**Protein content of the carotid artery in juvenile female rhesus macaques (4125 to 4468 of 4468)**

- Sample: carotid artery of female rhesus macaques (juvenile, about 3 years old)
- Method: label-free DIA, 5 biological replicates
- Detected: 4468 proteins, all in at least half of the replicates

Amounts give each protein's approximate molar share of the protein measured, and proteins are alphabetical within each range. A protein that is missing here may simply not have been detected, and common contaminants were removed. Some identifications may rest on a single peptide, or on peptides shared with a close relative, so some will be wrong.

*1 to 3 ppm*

| gene or accession | accession | name |
| --- | --- | --- |
| A0A1C9J7S5 | A0A1C9J7S5 | Lymphocyte function-associated antigen 3 |
| A0A1D5Q208 | A0A1D5Q208 |  |
| A0A1D5Q2U9 | A0A1D5Q2U9 |  |
| A0A1D5Q3Q7 | A0A1D5Q3Q7 |  |
| A0A1D5Q477 | A0A1D5Q477 |  |
| A0A1D5Q547 | A0A1D5Q547 |  |
| A0A1D5Q699 | A0A1D5Q699 |  |
| A0A1D5Q7A0 | A0A1D5Q7A0 |  |
| A0A1D5Q7F3 | A0A1D5Q7F3 |  |
| A0A1D5Q7S9 | A0A1D5Q7S9 |  |
| A0A1D5Q8Z9 | A0A1D5Q8Z9 |  |
| A0A1D5Q9N7 | A0A1D5Q9N7 |  |
| A0A1D5QA16 | A0A1D5QA16 |  |
| A0A1D5QCE7 | A0A1D5QCE7 |  |
| A0A1D5QCL9 | A0A1D5QCL9 |  |
| A0A1D5QGW4 | A0A1D5QGW4 |  |
| A0A1D5QH19 | A0A1D5QH19 |  |
| A0A1D5QHE9 | A0A1D5QHE9 |  |
| A0A1D5QHZ2 | A0A1D5QHZ2 |  |
| A0A1D5QLS7 | A0A1D5QLS7 |  |
| A0A1D5QLZ8 | A0A1D5QLZ8 |  |
| A0A1D5QM68 | A0A1D5QM68 |  |
| A0A1D5QMG5 | A0A1D5QMG5 |  |
| A0A1D5QNH0 | A0A1D5QNH0 |  |
| A0A1D5QQA2 | A0A1D5QQA2 |  |
| A0A1D5QSP8 | A0A1D5QSP8 |  |
| A0A1D5QXI9 | A0A1D5QXI9 |  |
| A0A1D5R057 | A0A1D5R057 |  |
| A0A1D5R216 | A0A1D5R216 |  |
| A0A1D5R3Q2 | A0A1D5R3Q2 |  |
| A0A1D5R668 | A0A1D5R668 |  |
| A0A1D5R859 | A0A1D5R859 |  |
| A0A1D5R8S3 | A0A1D5R8S3 |  |
| A0A1D5R909 | A0A1D5R909 |  |
| A0A1D5RAE4 | A0A1D5RAE4 |  |
| A0A1D5RB34 | A0A1D5RB34 |  |
| A0A1D5RBI2 | A0A1D5RBI2 |  |
| A0A1D5RBR3 | A0A1D5RBR3 |  |
| A0A1D5RDS4 | A0A1D5RDS4 |  |
| A0A1D5RFM4 | A0A1D5RFM4 |  |
| A0A1D5RFZ9 | A0A1D5RFZ9 |  |
| A0A1D5RKM3 | A0A1D5RKM3 |  |
| A0A1D5RKQ4 | A0A1D5RKQ4 |  |
| AARS2 | A0A1D5R8S5 | Alanine--tRNA ligase |
| ABCA6 | F6Y772 | ATP binding cassette subfamily A member 6 |
| ADAM15 | A0A1D5REF8 | ADAM metallopeptidase domain 15 |
| ADAMTS1 | G7MNA9 | A disintegrin and metalloproteinase with thrombospondin motifs 1 |
| ADARB1 | F7G976 | Adenosine deaminase RNA specific B1 |
| AIF1 | G7MRI7 | Allograft inflammatory factor 1 |
| AKT3 | F6R8M1 | non-specific serine/threonine protein kinase |
| ANKRD44 | A0A1D5Q9C1 | Ankyrin repeat domain 44 |
| APBB1IP | F6U6N7 | Amyloid beta A4 precursor protein-binding family B member 1-interacting protein |
| ARFGEF2 | A0A1D5Q167 | ADP ribosylation factor guanine nucleotide exchange factor 2 |
| ARHGAP18 | F6W8H8 | Rho GTPase-activating protein 18 |
| ARHGEF11 | G7ME17 | Rho guanine nucleotide exchange factor 11 |
| ASAP1 | A0A1D5Q4B3 | ArfGAP with SH3 domain, ankyrin repeat and PH domain 1 |
| ATG9A | F6QR66 | Autophagy-related protein 9 |
| ATP6V0C | F6QD23 | V-type proton ATPase proteolipid subunit |
| ATRN | F6X848 | Attractin |
| BRCC3 | A0A1D5QCP2 | Lys-63-specific deubiquitinase |
| C7orf44 | H9FX09 | Cytochrome c oxidase assembly factor 1 homolog |
| CADPS | A0A1D5Q8K9 | Calcium dependent secretion activator |
| CARMIL1 | F7HSJ9 | Capping protein regulator and myosin 1 linker 1 |
| CCDC126 | F6VKK5 | Coiled-coil domain containing 126 |
| CCDC132 | H9F9H5 | Coiled-coil domain-containing protein 132 isoform a |
| CCDC3 | I2CUI5 | Coiled-coil domain containing 3 |
| CCM2 | A0A1D5Q4X9 | CCM2 scaffold protein |
| CDC42BPA | F7F898 | Serine/threonine-protein kinase MRCK alpha |
| CDC42EP3 | F6PS82 | CDC42 effector protein 3 |
| CDK4 | I0FIZ0 | Cyclin-dependent kinase 4 |
| CHD2 | G7MW02 | Chromodomain helicase DNA binding protein 2 |
| CHERP | F7GVS3 | Calcium homeostasis endoplasmic reticulum protein |
| CLCN7 | F7FFB3 | Chloride channel protein |
| CMPK2 | A0A1D5Q8X4 | UMP-CMP kinase 2, mitochondrial |
| CNNM3 | A0A1D5R0V0 | Metal transporter |
| CNOT3 | A0A1D5R6S1 | CCR4-NOT transcription complex subunit 3 |
| CNTN3 | F7HRQ9 | Contactin 3 |
| COA1 | F6RAG8 | Cytochrome c oxidase assembly factor 1 |
| COMMD5 | F7BU70 | COMM domain-containing protein 5 |
| COPG2 | A0A1D5QXL9 | Coatomer subunit gamma |
| COX20 | A0A1D5QVD5 | Cytochrome c oxidase assembly protein COX20, mitochondrial |
| CPED1 | A0A1D5Q6U5 | Cadherin like and PC-esterase domain containing 1 |
| CUL4B | A0A1D5QSY5 | Cullin-4B |
| DHCR24 | F7ECX2 | Delta(24)-sterol reductase |
| DHX32 | F7ERZ7 | Putative pre-mRNA-splicing factor ATP-dependent RNA helicase DHX32 |
| DIP2B | G7N6Z1 | Disco interacting B |
| DIPK2A | F7HNR0 | Divergent protein kinase domain 2A |
| DIS3L2 | F6U7D2 | DIS3-like exonuclease 2 |
| DMAC2L | A0A1D5R4H8 | ATP synthase subunit s, mitochondrial |
| DNAJC2 | G7MM22 | DnaJ homolog subfamily C member 2 |
| DPP4 | A0A075TEP6 | Dipeptidyl peptidase 4 |
| DPYD | A0A1D5QCM1 | Dihydropyrimidine dehydrogenase [NADP(+)] |
| DUSP22 | F7A8S7 | JNK pathway associated phosphatase |
| EEF2K | G7NQ03 | Eukaryotic elongation factor 2 kinase |
| EFR3A | H9FRT5 | Protein EFR3 homolog A |
| EGK_02151 | G7MFR9 | ATP-binding cassette sub-family B member 10, mitochondrial |
| EGK_03017 | G7N3S8 | CRIB domain-containing protein |
| EGK_03782 | G7N7A9 | Sulfite oxidase, mitochondrial |
| EGK_05773 | G7NB47 | Vitamin K-dependent protein C |
| EGK_06888 | G7NC11 | Heat shock protein beta-2 |
| EGK_06931 | G7NCA1 | SID1 transmembrane family member 2 |
| EGK_07156 | G7NEV0 | UDP-N-acetylhexosamine pyrophosphorylase-like protein 1 |
| EGK_07855 | G7NEN5 | Cell division protein kinase 9 |
| EGK_09052 | G7NH12 | Cytosolic endo-beta-N-acetylglucosaminidase |
| EGK_09754 | G7NKV3 | Serpin domain-containing protein |
| EGK_11528 | G7MKZ5 | Acyl-coenzyme A oxidase |
| EGK_12111 | G7MJS7 | Phosphoinositide 3-kinase regulatory subunit 4 |
| EGK_13136 | G7NQB0 | Transcription factor 25 |
| EGK_13417 | G7MNK9 | Sorting nexin-8 |
| EGK_13854 | G7MLN9 | RRM domain-containing protein |
| EGK_14438 | G7MQH9 | Phenylalanine--tRNA ligase, mitochondrial |
| EGK_21470 | G8F1U1 | Cytochrome P450 family 4 subfamily X member 1 |
| EMC7 | F7GVU4 | Endoplasmic reticulum membrane protein complex subunit 7 |
| ERLIN1 | G7N0W9 | Erlin |
| F6Q1W7 | F6Q1W7 |  |
| F6QKR4 | F6QKR4 |  |
| F6SPM3 | F6SPM3 | 39S ribosomal protein L18, mitochondrial |
| F6SXG0 | F6SXG0 |  |
| F6TS77 | F6TS77 |  |
| F6U181 | F6U181 |  |
| F6VD19 | F6VD19 |  |
| F6VUI0 | F6VUI0 |  |
| F6ZH99 | F6ZH99 |  |
| F6ZJS1 | F6ZJS1 |  |
| F7AP85 | F7AP85 |  |
| F7B194 | F7B194 |  |
| F7BXC4 | F7BXC4 |  |
| F7C878 | F7C878 |  |
| F7EZU2 | F7EZU2 |  |
| F7FF32 | F7FF32 |  |
| F7G828 | F7G828 |  |
| F7H239 | F7H239 |  |
| F7HKV9 | F7HKV9 |  |
| F7HMG3 | F7HMG3 |  |
| F7HRD1 | F7HRD1 |  |
| FAM107B | F7GYX7 | Family with sequence similarity 107 member B |
| FBXO2 | F7BAL8 | F-box protein 2 |
| FOCAD | F7DMA4 | Focadhesin |
| FOLH1B | F7FA05 | glutamate carboxypeptidase II |
| FOXK1 | F6WXZ2 | Forkhead box protein K1 |
| FXYD1 | I0FIV7 | FXYD domain-containing ion transport regulator |
| FZD7 | A0A1D5Q0F6 | Frizzled class receptor 7 |
| GAK | F7CHX7 | Cyclin-G-associated kinase |
| GAL3ST1 | F7HQ15 | Galactosylceramide sulfotransferase |
| GALNT16 | F7AFB0 | Polypeptide N-acetylgalactosaminyltransferase |
| GANC | F7G954 | Glucosidase alpha, neutral C |
| GBP6 | F6TR70 | Guanylate binding protein family member 6 |
| GIT1 | A0A1D5QJ24 | GIT ArfGAP 1 |
| GPAM | F6QCL8 | Glycerol-3-phosphate acyltransferase 1, mitochondrial |
| HDHD3 | F7GY57 | Haloacid dehalogenase-like hydrolase domain-containing protein 3 |
| HECA | F6U5H3 | Hdc homolog, cell cycle regulator |
| HECTD3 | F7HR90 | E3 ubiquitin-protein ligase HECTD3 |
| HMBS | A0A1D5RA18 | Porphobilinogen deaminase |
| HTATSF1 | F7HDT6 | 17S U2 SnRNP complex component HTATSF1 |
| IGHMBP2 | H9EYR6 | DNA-binding protein SMUBP-2 |
| INPP4B | F6SGG6 | phosphatidylinositol-3,4-bisphosphate 4-phosphatase |
| ISG15 | A0A1D5QQL5 | Ubiquitin-like protein ISG15 |
| ITGAM | A0A1D5QVS1 | Integrin subunit alpha M |
| JAK1 | F6YLX1 | Tyrosine-protein kinase |
| JUP | F7H7V0 | Junction plakoglobin |
| KIAA1217 | A0A1D5QEK5 | KIAA1217 |
| KIF21A | A0A1D5QNE6 | Kinesin-like protein KIF21A |
| LCLAT1 | F6QWR0 | Lysocardiolipin acyltransferase 1 |
| LEPROT | A0A1D5QKZ6 | Leptin receptor gene-related protein |
| LOC714190 | F7DRY5 | Ig-like domain-containing protein |
| LPCAT1 | A0A1D5QA90 | Lysophosphatidylcholine acyltransferase 1 |
| LRCH1 | A0A1D5R546 | Leucine rich repeats and calponin homology domain containing 1 |
| MAP2K4 | A0A1D5QAU9 | Dual specificity mitogen-activated protein kinase kinase 4 |
| MAP3K5 | F7G2W1 | mitogen-activated protein kinase kinase kinase |
| MCAT | F6SUC4 | Malonyl-CoA-acyl carrier protein transacylase, mitochondrial |
| MED1 | A0A1D5QR31 | Mediator of RNA polymerase II transcription subunit 1 |
| MERTK | F6T7N0 | Tyrosine-protein kinase Mer |
| METAP1 | A0A1D5QM19 | Methionine aminopeptidase |
| MICAL1 | F7EAH0 | [F-actin]-monooxygenase MICAL1 |
| MMAA | F7GUL5 | Metabolism of cobalamin associated A |
| MPO | F7BAA9 | Myeloperoxidase |
| MRPL1 | F6UB30 | Large ribosomal subunit protein uL1m |
| MRPL10 | F7DIB5 | Large ribosomal subunit protein uL10m |
| MRPL14 | F7B3S2 | Large ribosomal subunit protein uL14m |
| MRPL44 | F7HSW7 | Large ribosomal subunit protein mL44 |
| MRPL49 | F6ZWE1 | Large ribosomal subunit protein mL49 |
| MRPS22 | A0A1D5QV35 | Mitochondrial ribosomal protein S22 |
| MRPS27 | A0A1D5R0Z4 | Small ribosomal subunit protein mS27 |
| MRPS31 | F7FX49 | Small ribosomal subunit protein mS31 |
| MRPS34 | F6Y7X0 | 28S ribosomal protein S34, mitochondrial |
| MSH3 | A0A1D5QCG3 | DNA mismatch repair protein MSH3 |
| MTM1 | F6Z4P3 | Myotubularin |
| MTMR1 | A0A1D5QA88 | phosphatidylinositol-3,5-bisphosphate 3-phosphatase |
| MTR | F6T0P5 | Methionine synthase |
| MYOC | F7GIJ0 | Myocilin |
| NAT1 | A0A218KU48 | arylamine N-acetyltransferase |
| NHSL2 | A0A1D5QWJ5 | NHS like 2 |
| NKIRAS1 | F7HBX4 | NFKB inhibitor interacting Ras like 1 |
| NLN | F7HGJ5 | Neurolysin, mitochondrial |
| NUP133 | F6SAY2 | Nucleoporin 133 |
| NUP160 | F7G010 | Nucleoporin 160 |
| OGA | A0A1D5Q244 | Protein O-GlcNAcase |
| OTUD4 | A0A1D5QKQ9 | OTU domain-containing protein 4 |
| PADI2 | G7MH55 | Protein-arginine deiminase |
| PALMD | A0A1D5Q9P0 | Palmdelphin |
| PEX14 | F7FS99 | Peroxisomal membrane protein PEX14 |
| PFKFB1 | A0A1D5QA39 | 6-phosphofructo-2-kinase/fructose-2,6-biphosphatase 1 |
| PGM2L1 | F7HRY0 | Glucose 1,6-bisphosphate synthase |
| PHC3 | A0A1D5QB94 | Polyhomeotic homolog 3 |
| PI4KA | F6XII4 | Phosphatidylinositol 4-kinase alpha |
| PIP4K2C | F6R9Q5 | Phosphatidylinositol 5-phosphate 4-kinase type-2 gamma |
| PIP5K1C | A0A1D5RHG7 | Phosphatidylinositol-4-phosphate 5-kinase type 1 gamma |
| PIPOX | F6XXQ3 | Peroxisomal sarcosine oxidase |
| PLD2 | F6VWY6 | Phospholipase |
| POLR2K | F7FMW4 | DNA-directed RNA polymerases I, II, and III subunit RPABC4 |
| PPP6R1 | H9FRF5 | Protein phosphatase 6 regulatory subunit 1 |
| PREX1 | F6WVV6 | Phosphatidylinositol 3,4,5-trisphosphate-dependent Rac exchanger 1 protein |
| PSMB9 | F6UNF6 | Proteasome subunit beta |
| PSTPIP1 | A0A1D5QJH8 | Proline-serine-threonine phosphatase interacting protein 1 |
| PTDSS2 | H9G077 | Phosphatidylserine synthase |
| PTEN | F6VBA7 | Phosphatidylinositol 3,4,5-trisphosphate 3-phosphatase and dual-specificity protein phosphatase PTEN |
| QTRT1 | H9EUR1 | Queuine tRNA-ribosyltransferase catalytic subunit 1 |
| RABEP2 | F7DWW4 | Rab GTPase-binding effector protein 2 |
| RALGAPB | A0A1D5QJA8 | Ral GTPase-activating protein subunit beta |
| RASA3 | F6SWS4 | Ras GTPase-activating protein 3 |
| RBM12B | G7MZR8 | RNA-binding protein 12B |
| RIPOR1 | A0A1D5QNY0 | Rho family-interacting cell polarization regulator 1 |
| RPS6KA2 | A0A1D5QGV7 | Ribosomal protein S6 kinase |
| S100A9 | F7F8G8 | Protein S100 |
| SEPTIN3 | A0A1D5R068 | Neuronal-specific septin-3 |
| SFXN4 | H9FPQ8 | Sideroflexin-4 |
| SIAE | F6THI3 | Sialate O-acetylesterase |
| SLC27A3 | F7D3J7 | long-chain-fatty-acid--CoA ligase |
| SNX21 | A0A1D5R0H8 | Sorting nexin family member 21 |
| SON | F7GTY5 | SON DNA and RNA binding protein |
| SPAG1 | F6QEK6 | Sperm-associated antigen 1 |
| SPATS2L | A0A1D5Q2L8 | SPATS2-like protein isoform a |
| STX2 | H9ESG0 | Syntaxin-2 |
| TBC1D10B | F7EIA1 | TBC1 domain family member 10B |
| TFRC | F6UX47 | Transferrin receptor protein 1 |
| THAP11 | F6ZKC9 | THAP domain-containing protein 11 |
| THOC6 | F6RR22 | THO complex subunit 6 |
| TMEM68 | F6SPE5 | Transmembrane protein 68 |
| TMUB1 | F6VS37 | Transmembrane and ubiquitin-like domain-containing protein 1 |
| TNFAIP2 | F7DZ56 | Tumor necrosis factor alpha-induced protein 2 |
| TOMM5 | F7F1V8 | Mitochondrial import receptor subunit TOM5 homolog isoform 1 |
| TRAF6 | B6CJY5 | TNF receptor-associated factor 6 |
| TRAPPC6B | A0A1D5Q1H0 | Trafficking protein particle complex subunit 6B |
| TUBGCP2 | F6VFC0 | Gamma-tubulin complex component |
| UBA5 | H9EVI8 | Ubiquitin-like modifier-activating enzyme 5 |
| UBE2L6 | F7BFH8 | E2 ubiquitin-conjugating enzyme |
| UBL4A | F7FHB2 | Ubiquitin like 4A |
| UBR3 | F7GM61 | E3 ubiquitin-protein ligase |
| UPF3B | A0A1D5Q9U5 | UPF3B regulator of nonsense mediated mRNA decay |
| VIT | A0A1D5R3R4 | Vitrin |
| WASHC3 | A0A1D5QMF4 | WASH complex subunit 3 |
| WDR47 | F7H654 | WD repeat domain 47 |
| XPO4 | F7A687 | Exportin-4 |

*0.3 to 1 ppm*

| gene or accession | accession | name |
| --- | --- | --- |
| A0A1D5Q108 | A0A1D5Q108 |  |
| A0A1D5Q5I4 | A0A1D5Q5I4 |  |
| A0A1D5QF55 | A0A1D5QF55 |  |
| A0A1D5QHF6 | A0A1D5QHF6 |  |
| A0A1D5QIQ3 | A0A1D5QIQ3 |  |
| A0A1D5QNV5 | A0A1D5QNV5 |  |
| A0A1D5R0L4 | A0A1D5R0L4 |  |
| A0A1D5R0M4 | A0A1D5R0M4 |  |
| A0A1D5R4U3 | A0A1D5R4U3 |  |
| A0A1D5R7D6 | A0A1D5R7D6 |  |
| A0A1D5R887 | A0A1D5R887 |  |
| ABCF2 | F7H1X2 | ATP binding cassette subfamily F member 2 |
| AKAP13 | F6WPW9 | A-kinase anchor protein 13 |
| AMFR | H9FSX0 | E3 ubiquitin-protein ligase AMFR |
| AP1G2 | F6XJX0 | AP-1 complex subunit gamma |
| ARIH1 | H9FAM0 | E3 ubiquitin-protein ligase ARIH1 |
| ASCC1 | F6YUV8 | Activating signal cointegrator 1 complex subunit 1 |
| BNIP2 | A0A1D5QI43 | BCL2 interacting protein 2 |
| BYSL | F7GU46 | Bystin like |
| CCDC43 | F6TL42 | Coiled-coil domain-containing protein 43 |
| CDK5 | H9EQ04 | Cyclin-dependent kinase 5 |
| CNOT10 | A0A1D5REY2 | CCR4-NOT transcription complex subunit 10 |
| CRADD | A0A1D5QRW9 | Death domain-containing protein CRADD |
| DMD | H9Z5Y8 | Dystrophin |
| DNAJC5 | F7F948 | DnaJ homolog subfamily C member 5 |
| EGK_03043 | G7N3V1 | ER lumen protein-retaining receptor |
| EGK_03896 | G7N7K4 | Interleukin-1 receptor-associated kinase 3 |
| EGK_05269 | G7N9Y0 | 40S ribosomal protein S12 |
| EGK_06692 | G7NEC9 | Microtubule associated protein 6 |
| EGK_09527 | G7NKC6 | Serine/threonine-protein phosphatase 4 regulatory subunit 1 |
| EGK_11884 | G7MJ92 | Phosphatidylinositol 4,5-bisphosphate 3-kinase catalytic subunit alpha isoform |
| EGK_14194 | G7MMN7 | Protein mono-ADP-ribosyltransferase PARP12 |
| EGK_17039 | G7MVN4 | Coiled-coil domain containing 69 |
| EGK_17956 | G7MWR6 | Eosinophil cationic protein |
| EGK_18054 | G7MX65 | Importin N-terminal domain-containing protein |
| EIF4G3 | A0A1D5QF97 | Eukaryotic translation initiation factor 4 gamma 3 |
| EPB41L5 | A0A1D5QMD7 | Band 4.1-like protein 5 |
| EXT2 | A0A1D5Q944 | 1-aminocyclopropane-1-carboxylate synthase-like protein 1 |
| F6RI41 | F6RI41 |  |
| F6TZY6 | F6TZY6 |  |
| F6UQX2 | F6UQX2 |  |
| F6VPB9 | F6VPB9 |  |
| F6YUM0 | F6YUM0 |  |
| F6YYX4 | F6YYX4 |  |
| F7D8B2 | F7D8B2 |  |
| F7HLH5 | F7HLH5 |  |
| FER | F7GUD3 | Tyrosine-protein kinase |
| FHIP2B | F7HP59 | FHF complex subunit HOOK interacting protein 2B |
| FITM2 | F7HI34 | Fat storage-inducing transmembrane protein 2 |
| FLJ44606 | H9EWU2 | Glutaredoxin-like protein |
| GAL3ST3 | I2CUT0 | Galactose-3-O-sulfotransferase 3 |
| GDAP2 | G7MG01 | Ganglioside-induced differentiation-associated protein 2 |
| GDPGP1 | F7FPR4 | GDP-D-glucose phosphorylase 1 |
| GGACT | F7GFS1 | Gamma-glutamylaminecyclotransferase |
| HDGFL2 | A0A1D5QH77 | Hepatoma-derived growth factor-related protein 2 |
| HOMER3 | F7FF07 | Homer protein homolog 3 |
| ICOSLG | A0A1D5Q2R9 | ICOS ligand |
| LRRC1 | A0A1D5QZY0 | Leucine-rich repeat-containing protein 1 |
| MGAT2 | G7MXP7 | Alpha-1,6-mannosyl-glycoprotein 2-beta-N-acetylglucosaminyltransferase |
| NEDD4L | A0A1D5Q099 | E3 ubiquitin-protein ligase NEDD4-like |
| NPR2 | F2YI45 | Guanylate cyclase |
| NUP188 | F7HSL2 | Nucleoporin NUP188 |
| NUP85 | A0A1D5RC65 | Nuclear pore complex protein Nup85 |
| OLFML2B | F6V8S1 | Olfactomedin like 2B |
| PANK2 | F6QZB9 | pantothenate kinase |
| PCSK5 | A0A1D5Q304 | Proprotein convertase subtilisin/kexin type 5 |
| PDCD11 | F7EXB8 | Protein RRP5 homolog |
| PDZD11 | G7NRU3 | PDZ domain-containing protein 11 |
| PELP1 | F6QPZ9 | Proline, glutamate and leucine rich protein 1 |
| PLA2G4A | F7EEZ1 | Phospholipase A2 |
| PLRG1 | F6UZN9 | Pleiotropic regulator 1 |
| PPP6C | A0A1D5QED9 | Serine/threonine-protein phosphatase |
| RABGGTB | A0A1D5QBT0 | Geranylgeranyl transferase type II subunit beta |
| RNASE1 | G8F203 | pancreatic ribonuclease |
| RNF40 | F7HL35 | E3 ubiquitin protein ligase |
| RTN2 | F7HC61 | Reticulon |
| SLC25A21 | A0A1D5QM38 | Mitochondrial 2-oxodicarboxylate carrier |
| SLC39A10 | F6WDC7 | Solute carrier family 39 member 10 |
| SLC39A14 | A0A1D5Q778 | Metal cation symporter ZIP14 |
| SLC43A3 | F7BRN1 | Solute carrier family 43 member 3 |
| SULF1 | F7FJY3 | Arylsulfatase |
| TAF7 | F6T3U2 | Transcription initiation factor TFIID subunit 7 |
| TAF9B | F6SFX7 | TATA-box binding protein associated factor 9b |
| TRAF1 | F7GHV4 | TNF receptor-associated factor |
| TRIP12 | A0A1D5Q1A6 | E3 ubiquitin-protein ligase |
| UFSP2 | A0A1D5R3L3 | Ufm1-specific protease 2 |
| XPO5 | F6WAH0 | Exportin-5 |
| ZC3H7B | F7C3P6 | Zinc finger CCCH-type containing 7B |
| ZMYND8 | A0A1D5Q3H0 | Zinc finger MYND-type containing 8 |

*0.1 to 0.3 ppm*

| gene name | accession | protein name |
| --- | --- | --- |
| CNTNAP1 | F7B7T3 | Contactin associated protein 1 |
| PTP4A2 | H9EN41 | protein-tyrosine-phosphatase |